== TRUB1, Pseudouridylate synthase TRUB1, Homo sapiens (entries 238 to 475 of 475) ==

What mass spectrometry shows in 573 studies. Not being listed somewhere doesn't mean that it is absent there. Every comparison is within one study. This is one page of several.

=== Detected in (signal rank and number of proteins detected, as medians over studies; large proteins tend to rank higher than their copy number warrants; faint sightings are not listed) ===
• enteroids | rank 3500 of 6300 (1 study)
• colorectal cancer organoids | rank 3500 of 6300 (2 studies, 3100 to 3900)
• Hs 578T cells | rank 3300 of 5600 (2 studies, 2900 to 3700)
• SK-N-BE(2) cells (Homo sapiens with Human alphaherpesvirus 3) | rank 3300 of 5600 (1 study)
• bone marrow plasma cells | rank 3400 of 5900 (1 study)
• pluripotent stem cells | rank 3300 of 5600 (1 study)
• H1299 cells | rank 3900 of 7500 (2 studies, 3700 to 4100)
• fibroblasts | rank 3800 of 7300 (3 studies, 2700 to 5000)
• T2 cells | rank 3100 of 4700 (1 study)
• AC16 cells (Homo sapiens with Severe acute respiratory syndrome coronavirus 2) | rank 3000 of 4400 (1 study)
• LUHMES cells | rank 3100 of 4700 (2 studies, 2500 to 3700)
• cultured breast cell line | rank 3800 of 6900 (1 study)
• TIG-3 cells | rank 3700 of 6700 (1 study)
• iPSC-derived neuronal cells | rank 4000 of 7600 (1 study)
• ovarian tumor | rank 3900 of 7300 (3 studies, 3300 to 4000)
• 293T cells | rank 4000 of 7600 (1 study)
• LP-1 cells | rank 4100 of 8100 (1 study)
• glioblastoma cells | rank 4200 of 8700 (2 studies, 3700 to 4700)
• fibroblasts (Homo sapiens with Murine respirovirus) | rank 3900 of 7300 (1 study)
• 293T cells (Homo sapiens with Severe acute respiratory syndrome coronavirus 2) | rank 4000 of 7600 (1 study)
• SNU-423 cells | rank 3700 of 6600 (1 study)
• breast tumor | rank 3800 of 6700 (1 study)
• trophectoderm-like cells | rank 4300 of 8600 (1 study)
• BT40 cells | rank 3100 of 4600 (1 study)
• OCI-AML3 cells | rank 3300 of 5200 (2 studies, 2600 to 4000)
• bone marrow mesenchymal stem cells | rank 3900 of 7100 (1 study)
• mesenchymal stem cells | rank 4000 of 7500 (1 study)
• VCaP cells | rank 3900 of 7100 (1 study)
• HLE-B3 cells | rank 3200 of 4600 (1 study)
• iPSC-derived cortical neurons | rank 3200 of 4600 (1 study)
• medulloblastoma | rank 4100 of 7700 (2 studies, 4000 to 4200)
• RCC4 cells | rank 3700 of 6300 (1 study)
• lymphoma cell lines | rank 4500 of 9100 (1 study)
• MDA-MB-231 cells | rank 3800 of 6400 (14 studies, middle half 2900 to 4100)
• OE33 cells | rank 3500 of 5500 (1 study)
• LM2 cells | rank 4000 of 7400 (1 study)
• neurons | rank 3600 of 5800 (1 study)
• medulloblastoma tumor | rank 4300 of 8300 (1 study)
• dermal fibroblasts | rank 3800 of 6400 (3 studies, 3200 to 4500)
• ME-1 cells | rank 3600 of 5800 (1 study)
• mobilized peripheral blood CD34+ cells | rank 4300 of 8300 (1 study)
• valve interstitial cells | rank 4200 of 7600 (1 study)
• PLB-985 cells | rank 3700 of 5900 (1 study)
• H441 cells | rank 4200 of 7700 (2 studies, 3800 to 4600)
• Burkitt lymphoma tumor | rank 3300 of 4900 (1 study)
• SK-MEL-2 cells | rank 3900 of 6600 (1 study)
• pancreatic neuroendocrine neoplasm | rank 4000 of 7000 (1 study)
• HEL cells | rank 3600 of 5500 (1 study)
• perirhinal cortex | rank 3400 of 4900 (1 study)
• HMC3 cells | rank 4400 of 8100 (2 studies, 4100 to 4600)
• memory T cells | rank 3600 of 5500 (1 study)
• kidney tubulointerstitium | rank 4000 of 6800 (1 study)
• U-87 MG cells | rank 4300 of 7900 (2 studies, 3700 to 5000)
• KBM-7 cells | rank 4300 of 7500 (1 study)
• brain endothelial cells | rank 4500 of 8500 (1 study)
• luminal progenitor cells | rank 3800 of 5800 (1 study)
• OECM-1 cells | rank 4000 of 6700 (1 study)
• A549-ACE2 cells (Homo sapiens with Severe acute respiratory syndrome-related coronavirus) | rank 3700 of 5700 (1 study)
• U-937 cells | rank 4000 of 6400 (3 studies, 3800 to 4000)
• breast | rank 3800 of 5900 (1 study)
• naive T cells | rank 3700 of 5400 (1 study)
• Huh7 cells (Homo sapiens with Severe acute respiratory syndrome coronavirus 2) | rank 4300 of 7600 (1 study)
• gingival fibroblasts (Homo sapiens with Human alphaherpesvirus 1) | rank 3600 of 5200 (1 study)
• K562 cells | rank 4200 of 7000 (13 studies, middle half 3800 to 4600)
• cholangiocytes | rank 4300 of 7500 (1 study)
• GAMG cells | rank 4200 of 7000 (2 studies, 3900 to 4500)
• BT-549 cells | rank 4300 of 7200 (2 studies, 4100 to 4500)
• iPSC-derived cardiac cells | rank 4200 of 6800 (1 study)
• MEG-01 cells | rank 4300 of 7400 (1 study)
• Hep3B2.1-7 cells | rank 4100 of 6600 (1 study)
• MM6 cells | rank 3900 of 5900 (1 study)
• aortic endothelial cells | rank 4700 of 8600 (1 study)
• CD4+ T cells | rank 4400 of 7700 (2 studies, 4000 to 4800)
• N/TERT-1 keratinocytes | rank 4200 of 6900 (1 study)
• liver endothelial cells | rank 4700 of 8400 (1 study)
• SD-1 cells | rank 3800 of 5700 (1 study)
• vertebra bone marrow | rank 3700 of 5400 (1 study)
• DKFZ-BT40 cells | rank 3800 of 5600 (1 study)
• LPS141 cells | rank 4100 of 6600 (1 study)
• BJ-5ta cells | rank 4100 of 6400 (1 study)
• U1 cells (Homo sapiens with Human immunodeficiency virus 1) | rank 4100 of 6400 (1 study)
• pancreatic tumor | rank 4600 of 8200 (2 studies, 3900 to 5400)
• cortical organoids | rank 4000 of 6100 (1 study)
• embryoid bodies | rank 4400 of 7200 (1 study)
• lentoid bodies | rank 4800 of 8700 (1 study)
• Kasumi-1 cells | rank 4000 of 5900 (1 study)
• cervical squamous cell carcinoma cells | rank 4100 of 6300 (1 study)
• HFF-1 cells | rank 4400 of 7200 (2 studies, 3400 to 5300)
• telencephalic organoids | rank 4000 of 5900 (1 study)
• CD8+ CAR-T cells | rank 4200 of 6400 (1 study)
• double-positive cells | rank 4000 of 5800 (1 study)
• kidney endothelial cells | rank 4800 of 8500 (1 study)
• THP-1 cells | rank 4100 of 6200 (5 studies, 2900 to 4300)
• synovial membrane | rank 4400 of 7000 (1 study)
• lung endothelial cells | rank 4900 of 8500 (1 study)
• SKM-1 cells | rank 4100 of 6000 (1 study)
• mammary xenograft tumor (Homo sapiens with Mus musculus) | rank 4700 of 8100 (1 study)
• MCF7 and T47D cells | rank 4500 of 7400 (1 study)
• SET-2 cells | rank 4100 of 5900 (1 study)
• ML-2 cells | rank 4000 of 5800 (1 study)
• A673 cells | rank 4200 of 6300 (1 study)
• cerebral organoids | rank 4700 of 7700 (2 studies, 4400 to 4900)
• left ventricle | rank 4400 of 6700 (2 studies, 4300 to 4400)
• hESC-derived organoids | rank 4500 of 7200 (1 study)
• HUVEC-CS cells | rank 4100 of 5900 (1 study)
• foreskin fibroblasts | rank 4600 of 7200 (1 study)
• blood outgrowth endothelial cells | rank 4900 of 8300 (1 study)
• leukemic stem/progenitor cells | rank 4800 of 7800 (1 study)
• HUVEC | rank 5000 of 8500 (3 studies, 3400 to 5000)
• lung | rank 5400 of 9800 (2 studies, 5300 to 5500)
• CD34+ hematopoietic stem/progenitor cells | rank 4500 of 7000 (1 study)
• skin organoid epidermis | rank 4600 of 7100 (1 study)
• pericytes (Homo sapiens with Human immunodeficiency virus 1 with Severe acute respiratory syndrome coronavirus 2) | rank 4400 of 6500 (1 study)
• pericytes | rank 4400 of 6500 (1 study)
• cardiac endothelial cells | rank 5100 of 8400 (1 study)
• pericytes (Homo sapiens with Severe acute respiratory syndrome coronavirus 2) | rank 4500 of 6500 (1 study)
• TEX cells | rank 4600 of 6800 (1 study)
• D283 Med cells | rank 5500 of 9600 (1 study)
• pancreatic islets | rank 4700 of 6900 (1 study)
• THP-1 macrophages | rank 4800 of 7100 (1 study)
• THP-1 macrophages (Homo sapiens with Vaccinia virus) | rank 4900 of 7200 (1 study)
• iPSC-derived macrophages | rank 5600 of 9100 (1 study)
• head and neck squamous cell carcinoma tumor | rank 5600 of 9200 (1 study)
• Ewing sarcoma cells | rank 5000 of 7300 (1 study)
• BT-20 cells | rank 5500 of 8100 (1 study)

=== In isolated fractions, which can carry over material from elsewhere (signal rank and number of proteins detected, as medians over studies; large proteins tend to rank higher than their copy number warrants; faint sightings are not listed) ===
• HEK293 cells, mitochondria | rank 840 of 2900 (3 studies, 240 to 2000)

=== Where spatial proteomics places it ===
• cytosol, including cytoskeleton | HCC827 cells, NCI-H322 cells, U251 cells

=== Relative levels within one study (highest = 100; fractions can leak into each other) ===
• biliary tract cancer cell lines 100, autonomic ganglia cancer cell lines 94, prostate cancer cell lines 75, haematopoietic and lymphoid cancer cell lines 71, down to thyroid cancer cells 24
• HCC2157 cells 100, SUM185PE cells 89, MDA-MB-453 cells 77, HCC1599 cells 69, down to BT-549 cells 55
• RS4;11 cells 100, NB4 cells 56, HL-60 cells 45, ME-1 cells 43, down to MM1 cells 13
• A375 cells 100, G-361 cells 97, SK-MEL-1 cells 94, SH-4 cells 85, down to RPMI-7951 cells 40
• HCT116 cells 100, RPE1 cells 89, HEK293T cells 67, U2OS cells 45
• PH5CH hepatocytes 100, HLE cells 98, PLC/PRF/5 cells 91, HepG2 cells 89, down to Hep3B cells 26
• Jurkat cells 100, NCI-H2030 cells 99, MCF7 cells 98, A431 cells 96, down to K562 cells 33
• Panc 10.05 cells 100, PANC-1 cells 81, HPAC cells 77, AsPC-1 cells 52, down to SW1990 cells 34
• LNCaP cells 100, RKO cells 62, HepG2 cells 45, MCF7 cells 33, down to K562 cells 11
• PH5CM-LTb1 cells 100, PH5CH cells 83, HLE cells 82, PLC/PRF/5 cells 75, down to Hep3B cells 22
• A2780 cells 100, OVSAHO cells 85, ES-2 cells 78, NIH:OVCAR-3 cells 75, down to KURAMOCHI cells 38
• fractions of HEK293T cells: whole 100, microsomes 64, REEP5-positive ER membrane vesicles 31

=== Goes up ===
• ischemia vs 20% oxygen — cultured human bone marrow mesenchymal stem cells — 4× (n=3)
• non-peripartum cardiomyopathy vs healthy donors — left ventricular myocardium of adult women — 1.5× (n=4)
• heat shock vs control — crude chromatin fraction of human HEK293 cells — 4.9× (n=3)
• heat shock followed by recovery vs control — crude chromatin fraction of human HEK293 cells — 3.4× (n=3)
• HNF4A DNA-binding domain deletion vs wild type, at day 9 — hepatic progenitor cells (day 9 of differentiation) derived from human embryonic stem cells — 1.9× (n=4)
• day 4 vs day 0 of neuronal differentiation — H9 human embryonic stem cells differentiating into induced neurons by NGN2 induction — 1.3× (n=2)
• day 6 vs day 0 of neuronal differentiation — H9 human embryonic stem cells differentiating into induced neurons by NGN2 induction — 1.3× (n=2)
• day 8 vs day 0 of neuronal differentiation — H9 human embryonic stem cells differentiating into induced neurons by NGN2 induction — 1.4× (n=2)
• day 10 vs day 0 of neuronal differentiation — H9 human embryonic stem cells differentiating into induced neurons by NGN2 induction — 1.4× (n=2)
• day 12 vs day 0 of neuronal differentiation — H9 human embryonic stem cells differentiating into induced neurons by NGN2 induction — 1.4× (n=2)
• iPSC 201B7 vs parental dermal fibroblasts — human induced pluripotent stem cells 201B7 vs human dermal fibroblasts HDF1388 in culture — 1.6× (n=3)
• passage 0 vs day 17 of differentiation — human induced pluripotent stem cells differentiated into keratinocytes in culture — 2.1× (n=5)
• LNCaP prostate cancer cells vs benign RWPE-1 cells, both in MEM — human LNCaP prostate cancer cells vs human RWPE-1 benign prostate epithelial cells — 3.6× (n=3)
• day 59 duct-like organoids vs day 13 pancreatic progenitors — pancreatic cells differentiated in vitro from human embryonic stem cell line HUES8 — 1.4× (n=3)
• 5 uM brequinar (7 days) vs DMSO — human PaTu-8902 pancreatic cancer cells — 1.3× (n=3)
• SW620 vs SW480 cells — human SW620 colorectal adenocarcinoma cells vs human SW480 colorectal adenocarcinoma cells — 1.3× (n=3)
• chronic vs acute stimulation at day 6 — in vitro stimulated primary human T cells — 1.8× (n=3)
• IFN-γ (24 h) vs untreated control at 24 h — human U-2 OS osteosarcoma cells — quantified only in IFN-γ 24 h (n=3)
• 0.5 mM glyoxal (48 h) vs untreated — primary human umbilical vein endothelial cells (HUVEC) — 2× (n=4)
• 1 mM glyoxal (48 h) vs untreated — primary human umbilical vein endothelial cells (HUVEC) — 2.5× (n=4)

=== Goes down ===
• PeS-9 (4 µM, 48 h) vs DMSO vehicle — human 22Rv1 prostate cancer cells — 2× (n=3)
• differentiated cells vs stem cells — differentiated epithelial cells of human colon organoids grown in vitro vs stem cells of human colon organoids grown in vitro — 1.9× (n=3)
• cortical organoids (BrainPhys medium) vs undifferentiated iPSCs — 10-week cortical organoids differentiated from human induced pluripotent stem cells vs human induced pluripotent stem cells (UCLiOO017-A-1 line) — 1.6× (n=3)
• covalent PIN1 inhibitor CL41 vs DMSO — cultured human cells — 1.3× (n=2)
• 40 µM berberine vs DMSO control — human DLD-1 colon cancer cells — 2.1× (n=3, technical repeats)
• neoplastic parenchyma vs histologically healthy acinar parenchyma — microdissected parenchymal regions of pancreas from pancreatic ductal adenocarcinoma patients — 3.9× (n=9)
• HSV-1 infection 48 h vs 0 h — human gingival fibroblasts cultured in vitro — 1.9× (n=3)
• HSV-1 infection 72 h vs 0 h — human gingival fibroblasts cultured in vitro — 1.7× (n=3)
• chronic heat stress 39 °C for 4 days vs 37 °C, wild type — human HEK293T cells — 1.7× (n=3)
• chronic heat stress 39 °C for 1 day vs 37 °C, Hsp90α knockout — human HEK293T cells — 1.7× (n=3)
• chronic heat stress 39 °C for 4 days vs 37 °C, Hsp90α knockout — human HEK293T cells — 1.5× (n=3)
• chronic heat stress 39 °C for 1 day vs 37 °C, Hsp90β knockout — human HEK293T cells — 1.7× (n=3)
• FBXO31 D334N vs wild-type FBXO31, both induced with Shield-1 for 12 h — FBXO31-knockout human HEK293T cells carrying Shield-1-inducible DD-FLAG-FBXO31 — 1.6× (n=3)
• MG132 vs DMSO in complete medium — human HEK293T cells — 1.7× (n=4)
• PSTK knockout vs wild type, both treated with BSO — human HT-1080 cells — 1.6× (n=5)
• 25 µM mitragynine (24 h) vs DMSO vehicle — human HT-29 colorectal adenocarcinoma cells — quantified only in vehicle control (n=5)
• ionizing radiation-induced senescence vs proliferating cells — human hTERT RPE-1 retinal pigment epithelial cells — 2.2× (n=4)
• Zika virus infection vs mock, in empty-vector control cells — human Huh7.5 hepatoma cells transduced with lentivirus — 2.5× (n=4)
• induced hepatocytes vs iPSCs, both control — induced hepatocytes differentiated from human iPSCs in culture vs human induced pluripotent stem cells — 2.1× (n=5)
• Ngn2-induced neurons (18 days) vs hiPSCs — human hiPSC-derived Ngn2-induced neurons vs human hiPSCs — 1.6× (n=2)
• day 60 vs day 5 of maturation, cTnC D65A mutant — human iPSC-derived cardiomyocytes — 8.4× (n=3)
• day 17 of differentiation vs day 0 — human induced pluripotent stem cells differentiated into keratinocytes in culture — 1.6× (n=5)
• day 7 of neuronal differentiation vs undifferentiated iPSCs — human KOLF2.1J iPSCs differentiated into neurons in culture — 1.7× (n=5)
• day 21 of neuronal differentiation vs undifferentiated iPSCs — human KOLF2.1J iPSCs differentiated into neurons in culture — 1.6× (n=5)
• day 28 of neuronal differentiation vs undifferentiated iPSCs — human KOLF2.1J iPSCs differentiated into neurons in culture — 1.8× (n=5)
• day 17 of differentiation vs day 0 iPSCs — human Ff-I01 iPSCs differentiated into hepatocyte-like cells in 2D culture — 3.1× (n=2)
• day 21 of differentiation vs day 0 iPSCs — human Ff-I01 iPSCs differentiated into hepatocyte-like cells in 2D culture — 2.7× (n=3)
• differentiation day 1 (24 h) vs proliferating myoblasts (day -1) — immortalized human KM155C25 skeletal muscle satellite cells — 1.3× (n=3)
• 10 nM R1881 vs ethanol vehicle — human LNCaP cells grown in charcoal-stripped serum medium — 1.8× (n=3)
• TGF-β1 (10 days) vs untreated — human MCF10A cells — 1.5× (n=2)
• STARD7 shRNA knockdown vs control shRNA — human MCF7 breast cancer cells — 1.5× (n=3)
• palbociclib (7 days) vs DMSO, in serum-containing medium — human MDA-MB-231 breast cancer cells — 1.6× (n=2)
• palbociclib (7 days) vs DMSO, serum-free medium for the last 24 h — human MDA-MB-231 breast cancer cells — 1.5× (n=3)
• CASP3 shRNA vs scrambled shRNA, 3 days after transduction — human MDA-MB-231 breast cancer cells — 1.4× (n=2)
• 100 nM crenolanib vs DMSO control — human MOLM-14 acute myeloid leukemia cells — 1.4× (n=3)
• crenolanib plus HPI-1 combination vs DMSO control — human MOLM-14 acute myeloid leukemia cells — 1.4× (n=3)
• compound T (48 h) vs DMSO — human PC3 cells — 2.2× (n=3)
• STAU1 knockdown vs control — human RD embryonal rhabdomyosarcoma cells — 1.6× (n=3)
• day 8 vs day 0 of neuronal induction, 2D culture — human ReNcell neural stem cells differentiated into neurons — 1.4× (n=2)
• hypoxia vs normoxia, both at pH 6.4 — human SW1222 colorectal cancer cells — 1.6× (n=3)
• acidic pH 6.4 vs pH 7.4, both in hypoxia — human SW1222 colorectal cancer cells — 1.6× (n=3)
• Semliki Forest virus infection vs mock — human THP-1 cells — 2.2× (n=4)
• DON plus prostratin vs untreated — human U937 promonocytic cells — 1.4× (n=3)
• TBXT-inhibiting DARPin D4 vs control DARPin E3_5, both with non-targeting sgRNA — human UM-Chor1 chordoma cells expressing Cas9 — 1.5× (n=3)
• TBXT-inhibiting DARPin D4 vs control DARPin E3_5, both with IGFBP3 knockout — human UM-Chor1 chordoma cells expressing Cas9 — 1.7× (n=3)
• aging vs control — human WI-38 fibroblast cells — 1.6×

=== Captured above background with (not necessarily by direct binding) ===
• p62 pull-down vs IgG control, untreated cells — anti-p62 immunoprecipitates from human A549 cells vs IgG control immunoprecipitates from human A549 cells — 3.2× (n=4)
• TMEM126A-Flag pull-down vs wild-type control, digitonin — anti-FLAG pull-downs from human cultured cells — quantified only in TMEM126A-Flag Dig (n=3)
• MTS-APEX2 labelling pull-down vs negative control — streptavidin pull-downs of biotin-labelled proteins from human HEK293 cells expressing mitochondrial matrix-targeted APEX2 — quantified only in MTS-APEX2 (n=3)
• RAB5C-SAMM50 split-TurboID vs SAMM50 C-terminal half alone, both with Twinkle K319E expression — streptavidin pull-downs of biotinylated proteins from human HEK293 cells expressing split-TurboID constructs — quantified only in RAB5C-SAMM50 split (n=4)
• AMP-Rlig1 pull-down vs bead control, unstressed cells — pull-downs with recombinant AMP-Rlig1 from lysates of human HEK293 Rlig1-knockout cells vs pull-downs with beads alone from lysates of human HEK293 Rlig1-knockout cells — 20× (n=3)
• AMP-Rlig1 pull-down vs bead control, menadione-treated cells — pull-downs with recombinant AMP-Rlig1 from lysates of human HEK293 Rlig1-knockout cells vs pull-downs with beads alone from lysates of human HEK293 Rlig1-knockout cells — 43× (n=3)
• K57A-Rlig1 pull-down vs bead control, menadione-treated cells — pull-downs with recombinant K57A-Rlig1 from lysates of human HEK293 Rlig1-knockout cells vs pull-downs with beads alone from lysates of human HEK293 Rlig1-knockout cells — 5.5× (n=3)
• anti-SSBP1 antibody vs control IgG — antibody-guided proximity-labeling pull-downs from human HEK293T cells — quantified only in SSBP1 antibody (n=3)

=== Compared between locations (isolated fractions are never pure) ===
• cancer-associated fibroblasts vs cancer cell lines — Homo sapiens — 1.8× lower (n=3)
• nuclear fraction vs cytoplasmic fraction — Homo sapiens HEK293F cells — 1.6× lower (n=4)
• microsomes vs cell lysate — human HEK293T cells expressing cleavable epitope-tagged REEP5 — 1.6× lower (n=3)
• microsomes vs cell lysate — human HEK293T cells expressing cleavable epitope-tagged SEC61b — 1.8× lower (n=3)
• KURAMOCHI vs OVSAHO cells — Homo sapiens — 2.2× lower (n=6)
• KURAMOCHI vs NIHOVCAR3 cells — Homo sapiens — 2× lower (n=6)
• KURAMOCHI vs CAOV3 cells — Homo sapiens — 2× lower (n=6)
• nucleus vs whole cell input — human neural stem cells — 1.6× lower (n=4)
• nucleus vs cytosol — human neural stem cells — 1.8× lower (n=4)
• PC3 vs 22RV1 cells, both vehicle controls in full medium — Homo sapiens — 2.1× lower (n=2)
• RKO cells vs iPSCs — Homo sapiens — 1.4× higher (n=3)

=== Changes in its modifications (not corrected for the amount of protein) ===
• S11 phosphorylation (Q8WWH5): RICTOR shRNA vs scrambled shRNA, both not irradiated — human ACHN kidney cancer cells with RICTOR shRNA vs human ACHN kidney cancer cells with scrambled shRNA — 1.9× higher (n=4)
• S11 phosphorylation (Q8WWH5): MRTX1257 (72 h) vs DMSO — human NCI-H358 lung cancer cells — 1.4× lower (n=4)
• S11 phosphorylation (Q8WWH5): Salmonella infection for 2 h vs 30 min — human HCT116 cells — 1.5× lower (n=3)
• S11 phosphorylation (Q8WWH5): activation for 6 h vs unstimulated — human Jurkat T cells — 1.5× lower (n=3)
• S11 phosphorylation (Q8WWH5): cisplatin for 24 h vs untreated, V5 control cells — human OVCAR5 ovarian cancer cells — 1.9× lower (n=4)
• S11 phosphorylation (Q8WWH5): cisplatin for 24 h vs untreated, V5-CT45 cells — human OVCAR5 ovarian cancer cells — 2× lower (n=4)
• S11 phosphorylation (Q8WWH5): DYRK1B-SFB overexpression (doxycycline, 36 h) vs DYRK1B control line — human RPE1 epithelial cells — 1.4× lower (n=2)
• S11 phosphorylation (Q8WWH5): DYRK1A(WT)-SFB overexpression vs parental — human RPE-1 retinal pigment epithelial cells — 2.2× lower (n=4)
• S11 phosphorylation (Q8WWH5): kinase-dead DYRK1A(K188R)-SFB vs wild-type DYRK1A-SFB overexpression — human RPE-1 retinal pigment epithelial cells — 2.7× higher (n=4)
• S11 phosphorylation (Q8WWH5): SCF (30 min) vs untreated — human skin-derived mast cells cultured from skin — 1.8× higher (n=3)
• S11 phosphorylation (Q8WWH5): SCF (30 min) vs untreated — human skin-derived mast cells cultured from foreskin tissue — 1.8× higher (n=3)
• S11 phosphorylation (Q8WWH5): MRTX1257 (72 h) vs DMSO — human SW837 colorectal cancer cells — 1.4× lower (n=4)
• S211 phosphorylation (Q8WWH5): 30 min anti-IgM stimulation vs unstimulated, both with DMSO solvent — human BL-2 Burkitt lymphoma cells — 1.5× higher (n=2)
• S211 phosphorylation (Q8WWH5): vvDD-IL2 vaccinia virus infection vs mock — human PANC-1 pancreatic carcinoma cells — 1.5× lower (n=4)